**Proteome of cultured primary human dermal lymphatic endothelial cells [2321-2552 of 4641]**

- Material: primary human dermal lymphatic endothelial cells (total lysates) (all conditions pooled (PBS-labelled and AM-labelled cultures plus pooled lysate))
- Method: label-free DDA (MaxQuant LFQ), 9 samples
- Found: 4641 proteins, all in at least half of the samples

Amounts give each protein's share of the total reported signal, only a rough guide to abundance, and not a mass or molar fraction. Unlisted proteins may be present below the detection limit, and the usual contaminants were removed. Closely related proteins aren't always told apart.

| gene | name | abundance (ppm) | found in |
| --- | --- | --- | --- |
| MRI1 | Methylthioribose-1-phosphate isomerase | 24 | 9/9 |
| HMGCS1 | Hydroxymethylglutaryl-CoA synthase, cytoplasmic | 24 | 9/9 |
| TMED4 | Transmembrane emp24 domain-containing protein 4 | 24 | 9/9 |
| ATF7IP | Activating transcription factor 7-interacting protein 1 | 24 | 9/9 |
| DIABLO | Diablo IAP-binding mitochondrial protein | 24 | 9/9 |
| UBLCP1 | Ubiquitin-like domain-containing CTD phosphatase 1 | 24 | 9/9 |
| NECTIN2 | Nectin-2 | 24 | 9/9 |
| SPATS2L | SPATS2-like protein | 24 | 9/9 |
| SERF2 | Small EDRK-rich factor 2 | 24 | 9/9 |
| VPS33B | Vacuolar protein sorting-associated protein 33B | 24 | 9/9 |
| SF3B4 | Splicing factor 3B subunit 4 | 24 | 9/9 |
| VRK2 | Serine/threonine-protein kinase VRK2 | 24 | 9/9 |
| BANF1 | Barrier-to-autointegration factor | 24 | 9/9 |
| KANK3 | KN motif and ankyrin repeat domain-containing protein 3 | 24 | 9/9 |
| IRF2BP2 | Interferon regulatory factor 2-binding protein 2 | 24 | 9/9 |
| ARMCX2 | Armadillo repeat-containing X-linked protein 2 | 24 | 9/9 |
| TTN | Titin | 24 | 9/9 |
| EML4 | Echinoderm microtubule-associated protein-like 4 | 24 | 9/9 |
| MRPL44 | Large ribosomal subunit protein mL44 | 24 | 9/9 |
| NDUFB3 | NADH dehydrogenase [ubiquinone] 1 beta subcomplex subunit 3 | 24 | 9/9 |
| PRPSAP1 | Phosphoribosyl pyrophosphate synthase-associated protein 1 | 24 | 9/9 |
| TOMM34 | Mitochondrial import receptor subunit TOM34 | 24 | 9/9 |
| CCDC22 | Coiled-coil domain-containing protein 22 | 24 | 9/9 |
| NDRG4 | Protein NDRG4 | 24 | 9/9 |
| NELFB | Negative elongation factor B | 24 | 9/9 |
| MRPL22 | Large ribosomal subunit protein uL22m | 24 | 9/9 |
| COASY | Bifunctional coenzyme A synthase | 24 | 9/9 |
| TNS3 | Tensin-3 | 24 | 9/9 |
| SYNE2 | Nesprin-2 | 24 | 9/9 |
| MTMR6 | Phosphatidylinositol-3,5-bisphosphate 3-phosphatase MTMR6 | 24 | 9/9 |
| ENAH | Protein enabled homolog | 24 | 9/9 |
| NUP160 | Nuclear pore complex protein Nup160 | 24 | 9/9 |
| RHOT2 | Mitochondrial Rho GTPase 2 | 24 | 9/9 |
| HTRA1 | Serine protease HTRA1 | 24 | 9/9 |
| UFC1 | Ubiquitin-fold modifier-conjugating enzyme 1 | 24 | 9/9 |
| PEAK1 | Inactive tyrosine-protein kinase PEAK1 | 24 | 9/9 |
| ITSN2 | Intersectin-2 | 24 | 9/9 |
| PITHD1 | PITH domain-containing protein 1 | 23 | 9/9 |
| HK2 | Hexokinase-2 | 23 | 9/9 |
| DYNLL1 | Dynein light chain 1, cytoplasmic | 23 | 9/9 |
| TMX2 | Thioredoxin-related transmembrane protein 2 | 23 | 9/9 |
| MICAL1 | [F-actin]-monooxygenase MICAL1 | 23 | 9/9 |
| RAD23A | UV excision repair protein RAD23 homolog A | 23 | 9/9 |
| WDR26 | WD repeat-containing protein 26 | 23 | 9/9 |
| LRSAM1 | E3 ubiquitin-protein ligase LRSAM1 | 23 | 9/9 |
| MAP7D3 | MAP7 domain-containing protein 3 | 23 | 9/9 |
| FHL3 | Four and a half LIM domains protein 3 | 23 | 9/9 |
| C11orf68 | UPF0696 protein C11orf68 | 23 | 9/9 |
| DDB2 | DNA damage-binding protein 2 | 23 | 9/9 |
| CLASP2 | CLIP-associating protein 1 | 23 | 9/9 |
| PRKD2 | Serine/threonine-protein kinase D2 | 23 | 9/9 |
| NEDD8 | Ubiquitin-like protein NEDD8 | 23 | 9/9 |
| ITGB5 | Integrin beta-5 | 23 | 9/9 |
| NT5DC2 | 5'-nucleotidase domain-containing protein 2 | 23 | 9/9 |
| RAP2C | Ras-related protein Rap-2c | 23 | 9/9 |
| RAVER1 | Ribonucleoprotein PTB-binding 1 | 23 | 9/9 |
| RBM28 | RNA-binding protein 28 | 23 | 9/9 |
| SLC44A2 | Choline transporter-like protein 2 | 23 | 9/9 |
| ACP2 | Lysosomal acid phosphatase | 23 | 9/9 |
| CD2BP2 | CD2 antigen cytoplasmic tail-binding protein 2 | 23 | 9/9 |
| MSTO1 | Protein misato homolog 1 | 23 | 9/9 |
| TRIM22 | E3 ubiquitin-protein ligase TRIM22 | 23 | 9/9 |
| ALDH4A1 | Delta-1-pyrroline-5-carboxylate dehydrogenase, mitochondrial | 23 | 9/9 |
| CYP51A1 | Lanosterol 14-alpha demethylase | 23 | 9/9 |
| ZDHHC13 | Palmitoyltransferase ZDHHC13 | 23 | 9/9 |
| NDUFA6 | NADH dehydrogenase [ubiquinone] 1 alpha subcomplex subunit 6 | 23 | 9/9 |
| VPS35L | VPS35 endosomal protein-sorting factor-like | 23 | 9/9 |
| SMAD3 | Mothers against decapentaplegic homolog 3 | 23 | 9/9 |
| PRP4K | Serine/threonine-protein kinase PRP4 homolog | 23 | 9/9 |
| CPSF1 | Cleavage and polyadenylation specificity factor subunit 1 | 23 | 9/9 |
| KGD4 | Alpha-ketoglutarate dehydrogenase component 4 | 23 | 9/9 |
| MRPL43 | Large ribosomal subunit protein mL43 | 23 | 9/9 |
| SGTA | Small glutamine-rich tetratricopeptide repeat-containing protein alpha | 23 | 9/9 |
| GTF2F1 | General transcription factor IIF subunit 1 | 23 | 9/9 |
| RP2 | Protein XRP2 | 23 | 9/9 |
| TPD52 | Tumor protein D52 | 23 | 9/9 |
| DHX38 | Pre-mRNA-splicing factor ATP-dependent RNA helicase PRP16 | 23 | 9/9 |
| SUPT5H | Transcription elongation factor SPT5 | 23 | 9/9 |
| B4DLN1 | Mitochondrial dicarboxylate carrier | 23 | 9/9 |
| SNX4 | Sorting nexin-4 | 23 | 9/9 |
| EXOC6 | Exocyst complex component 6 | 23 | 9/9 |
| APPL1 | DCC-interacting protein 13-alpha | 23 | 9/9 |
| SELENOF | Selenoprotein F | 23 | 9/9 |
| SEC61G | Protein transport protein Sec61 subunit gamma | 23 | 9/9 |
| RRS1 | Ribosome biogenesis regulatory protein homolog | 23 | 9/9 |
| MAP2K3 | Dual specificity mitogen-activated protein kinase kinase 3 | 23 | 9/9 |
| TRIP4 | Activating signal cointegrator 1 | 23 | 9/9 |
| UTP14A | U3 small nucleolar RNA-associated protein 14 homolog A | 23 | 9/9 |
| TRIP6 | Thyroid receptor-interacting protein 6 | 23 | 9/9 |
| TKFC | Triokinase/FMN cyclase | 23 | 9/9 |
| TRADD | Tumor necrosis factor receptor type 1-associated DEATH domain protein | 22 | 9/9 |
| PIK3R4 | Phosphoinositide 3-kinase regulatory subunit 4 | 22 | 9/9 |
| UNC13D | Protein unc-13 homolog D | 22 | 9/9 |
| GNAQ | Guanine nucleotide-binding protein G(q) subunit alpha | 22 | 9/9 |
| PIP4K2A | Phosphatidylinositol 5-phosphate 4-kinase type-2 alpha | 22 | 9/9 |
| STK25 | Serine/threonine-protein kinase 25 | 22 | 9/9 |
| TOR4A | Torsin-4A | 22 | 9/9 |
| SAMHD1 | Deoxynucleoside triphosphate triphosphohydrolase SAMHD1 | 22 | 9/9 |
| SAR1B | Small COPII coat GTPase SAR1B | 22 | 9/9 |
| SMARCE1 | SWI/SNF-related matrix-associated actin-dependent regulator of chromatin subfamily E member 1 | 22 | 9/9 |
| TMTC3 | Protein O-mannosyl-transferase TMTC3 | 22 | 9/9 |
| WDR6 | tRNA (34-2'-O)-methyltransferase regulator WDR6 | 22 | 9/9 |
| TRPV2 | Transient receptor potential cation channel subfamily V member 2 | 22 | 9/9 |
| RIPK2 | Receptor-interacting serine/threonine-protein kinase 2 | 22 | 9/9 |
| SETD7 | Histone-lysine N-methyltransferase SETD7 | 22 | 9/9 |
| WBP2 | WW domain-binding protein 2 | 22 | 9/9 |
| CPSF3 | Cleavage and polyadenylation specificity factor subunit 3 | 22 | 9/9 |
| TACO1 | Translational activator of cytochrome c oxidase 1 | 22 | 9/9 |
| AARSD1 | Alanyl-tRNA editing protein Aarsd1 | 22 | 9/9 |
| FAM213B | Prostamide/prostaglandin F synthase | 22 | 9/9 |
| ITSN1 | Intersectin-1 | 22 | 9/9 |
| PALM | Paralemmin-1 | 22 | 9/9 |
| DHRS7 | Dehydrogenase/reductase SDR family member 7 | 22 | 9/9 |
| CCDC9B | Coiled-coil domain-containing protein 9B | 22 | 9/9 |
| VPS26B | Vacuolar protein sorting-associated protein 26B | 22 | 9/9 |
| SYPL1 | Synaptophysin-like protein 1 | 22 | 9/9 |
| UBE2H | Ubiquitin-conjugating enzyme E2 H | 22 | 9/9 |
| OCIAD2 | OCIA domain-containing protein 2 | 22 | 9/9 |
| MRPS6 | Small ribosomal subunit protein bS6m | 22 | 9/9 |
| LSM14A | Protein LSM14 homolog A | 22 | 9/9 |
| DPY19L1 | Protein C-mannosyl-transferase DPY19L1 | 22 | 9/9 |
| SUPT6H | Transcription elongation factor SPT6 | 22 | 9/9 |
| NOTCH1 | Neurogenic locus notch homolog protein 1 | 22 | 9/9 |
| AHCYL1 | S-adenosylhomocysteine hydrolase-like protein 1 | 22 | 9/9 |
| MRPL49 | Large ribosomal subunit protein mL49 | 22 | 9/9 |
| RRP1 | Ribosomal RNA processing protein 1 homolog A | 22 | 9/9 |
| ILVBL | 2-hydroxyacyl-CoA lyase 2 | 22 | 9/9 |
| MYD88 | Myeloid differentiation primary response protein MyD88 | 22 | 9/9 |
| ALDH3A2 | Aldehyde dehydrogenase family 3 member A2 | 22 | 9/9 |
| KIF2A | Kinesin-like protein KIF2A | 22 | 9/9 |
| S100A10 | Protein S100-A10 | 22 | 9/9 |
| DDX27 | Probable ATP-dependent RNA helicase DDX27 | 22 | 9/9 |
| NMT2 | Glycylpeptide N-tetradecanoyltransferase 2 | 22 | 9/9 |
| SAFB2 | Scaffold attachment factor B2 | 22 | 9/9 |
| H3-3A | Histone H3.3 | 22 | 8/9 |
| ANKRD17 | Ankyrin repeat domain-containing protein 17 | 22 | 9/9 |
| UBXN6 | UBX domain-containing protein 6 | 22 | 9/9 |
| P3H4 | Endoplasmic reticulum protein SC65 | 21 | 9/9 |
| CPT2 | Carnitine O-palmitoyltransferase 2, mitochondrial | 21 | 9/9 |
| ADAM17 | Disintegrin and metalloproteinase domain-containing protein 17 | 21 | 9/9 |
| ARMC6 | Armadillo repeat-containing protein 6 | 21 | 9/9 |
| MCMBP | Mini-chromosome maintenance complex-binding protein | 21 | 9/9 |
| ATG4B | Cysteine protease ATG4B | 21 | 9/9 |
| USP47 | Ubiquitin carboxyl-terminal hydrolase 47 | 21 | 9/9 |
| TM9SF3 | Transmembrane 9 superfamily member 3 | 21 | 9/9 |
| HMGCL | Hydroxymethylglutaryl-CoA lyase, mitochondrial | 21 | 9/9 |
| CNPY4 | Protein canopy homolog 4 | 21 | 9/9 |
| COPS8 | COP9 signalosome complex subunit 8 | 21 | 9/9 |
| PPIL3 | Peptidyl-prolyl cis-trans isomerase-like 3 | 21 | 9/9 |
| AFAP1L1 | Actin filament-associated protein 1-like 1 | 21 | 9/9 |
| FTSJ3 | pre-rRNA 2'-O-ribose RNA methyltransferase FTSJ3 | 21 | 9/9 |
| PSMD10 | 26S proteasome non-ATPase regulatory subunit 10 | 21 | 9/9 |
| ACOT1/ACOT2 | Acyl-coenzyme A thioesterase 1 | 21 | 9/9 |
| PEF1 | Peflin | 21 | 9/9 |
| MRPS5 | Small ribosomal subunit protein uS5m | 21 | 9/9 |
| MFN2 | Mitofusin-2 | 21 | 9/9 |
| PIK3C3 | Phosphatidylinositol 3-kinase catalytic subunit type 3 | 21 | 9/9 |
| EMC8 | ER membrane protein complex subunit 8 | 21 | 9/9 |
| UBQLN1 | Ubiquilin-1 | 21 | 9/9 |
| CRYZ | Quinone oxidoreductase | 21 | 9/9 |
| NHLRC2 | NHL repeat-containing protein 2 | 21 | 9/9 |
| CLPTM1L | Lipid scramblase CLPTM1L | 21 | 9/9 |
| ANKFY1 | Rabankyrin-5 | 21 | 9/9 |
| SEPTIN10 | Septin-10 | 21 | 9/9 |
| PUS7 | Pseudouridylate synthase 7 homolog | 21 | 9/9 |
| SRP19 | Signal recognition particle 19 kDa protein | 21 | 9/9 |
| EIF2D | Eukaryotic translation initiation factor 2D | 21 | 9/9 |
| BAIAP2 | BAR/IMD domain-containing adapter protein 2 | 21 | 9/9 |
| NDUFS7 | NADH dehydrogenase [ubiquinone] iron-sulfur protein 7, mitochondrial | 21 | 9/9 |
| AIDA | Axin interactor, dorsalization-associated protein | 21 | 9/9 |
| TPMT | Thiopurine S-methyltransferase | 21 | 9/9 |
| DNAAF5 | Dynein axonemal assembly factor 5 | 21 | 9/9 |
| FIP1L1 | Pre-mRNA 3'-end-processing factor FIP1 | 21 | 9/9 |
| SCO2 | Protein SCO2 homolog, mitochondrial | 21 | 9/9 |
| MSH2 | DNA mismatch repair protein Msh2 | 21 | 9/9 |
| EIF4E2 | Eukaryotic translation initiation factor 4E type 2 | 21 | 9/9 |
| PRKCA | Protein kinase C alpha type | 21 | 9/9 |
| DIP2B | Disco-interacting protein 2 homolog B | 21 | 9/9 |
| CLDN11 | Claudin-11 | 21 | 9/9 |
| CRYL1 | Lambda-crystallin homolog | 21 | 9/9 |
| RBM17 | Splicing factor 45 | 21 | 9/9 |
| TMX4 | Thioredoxin-related transmembrane protein 4 | 21 | 9/9 |
| MRPL1 | Large ribosomal subunit protein uL1m | 21 | 9/9 |
| ZC3H18 | Zinc finger CCCH domain-containing protein 18 | 21 | 9/9 |
| TUBGCP3 | Gamma-tubulin complex component 3 | 21 | 9/9 |
| MTOR | Serine/threonine-protein kinase mTOR | 21 | 9/9 |
| ASCC1 | Activating signal cointegrator 1 complex subunit 1 | 21 | 9/9 |
| MRPS7 | Small ribosomal subunit protein uS7m | 21 | 9/9 |
| MRPS30 | Large ribosomal subunit protein mL65 | 21 | 9/9 |
| TAB1 | TGF-beta-activated kinase 1 and MAP3K7-binding protein 1 | 21 | 9/9 |
| TUBGCP2 | Gamma-tubulin complex component 2 | 20 | 9/9 |
| EXOSC7 | Exosome complex component RRP42 | 20 | 9/9 |
| NAA25 | N-alpha-acetyltransferase 25, NatB auxiliary subunit | 20 | 9/9 |
| IFI35 | Interferon-induced 35 kDa protein | 20 | 9/9 |
| LANCL1 | Glutathione S-transferase LANCL1 | 20 | 9/9 |
| CETN2 | Centrin-2 | 20 | 9/9 |
| FSTL1 | Follistatin-related protein 1 | 20 | 9/9 |
| DHCR24 | Delta(24)-sterol reductase | 20 | 9/9 |
| OSBPL8 | Oxysterol-binding protein-related protein 8 | 20 | 9/9 |
| PRPS1 | Ribose-phosphate pyrophosphokinase 1 | 20 | 9/9 |
| FBLN1 | Fibulin-1 | 20 | 9/9 |
| MRPL9 | Large ribosomal subunit protein bL9m | 20 | 9/9 |
| SLC27A4 | Long-chain fatty acid transport protein 4 | 20 | 9/9 |
| POP1 | Ribonucleases P/MRP protein subunit POP1 | 20 | 9/9 |
| EMC3 | ER membrane protein complex subunit 3 | 20 | 9/9 |
| HS1BP3 | HCLS1-binding protein 3 | 20 | 9/9 |
| CCDC88A | Girdin | 20 | 9/9 |
| EIF2B4 | Translation initiation factor eIF2B subunit delta | 20 | 9/9 |
| DDX24 | ATP-dependent RNA helicase DDX24 | 20 | 9/9 |
| IFT25 | Intraflagellar transport protein 25 homolog | 20 | 9/9 |
| MRPL24 | Large ribosomal subunit protein uL24m | 20 | 9/9 |
| GTPBP1 | GTP-binding protein 1 | 20 | 9/9 |
| FADS2 | Acyl-CoA 6-desaturase | 20 | 9/9 |
| STAM2 | Signal transducing adapter molecule 2 | 20 | 9/9 |
| NUP85 | Nuclear pore complex protein Nup85 | 20 | 9/9 |
| EXOSC2 | Exosome complex component RRP4 | 20 | 9/9 |
| PURB | Transcriptional regulator protein Pur-beta | 20 | 9/9 |
| LANCL2 | LanC-like protein 2 | 20 | 9/9 |
| PCM1 | Pericentriolar material 1 protein | 20 | 9/9 |
| ABR | Active breakpoint cluster region-related protein | 20 | 9/9 |
| CC2D1A | Coiled-coil and C2 domain-containing protein 1A | 20 | 9/9 |
| CLIP2 | CAP-Gly domain-containing linker protein 2 | 20 | 9/9 |
| RABGAP1 | Rab GTPase-activating protein 1 | 20 | 9/9 |
| TSR1 | Pre-rRNA-processing protein TSR1 homolog | 20 | 9/9 |
| DOCK1 | Dedicator of cytokinesis protein 1 | 20 | 9/9 |
| NF2 | Merlin | 20 | 9/9 |
| SMNDC1 | Survival of motor neuron-related-splicing factor 30 | 20 | 9/9 |
| IRF3 | Interferon regulatory factor 3 | 20 | 9/9 |
| TUBA1C | Tubulin alpha-1C chain | 20 | 9/9 |
| DLGAP4 | Disks large-associated protein 4 | 20 | 9/9 |
| SYNJ2 | Synaptojanin-2 | 20 | 9/9 |
| HSPA13 | Heat shock 70 kDa protein 13 | 20 | 9/9 |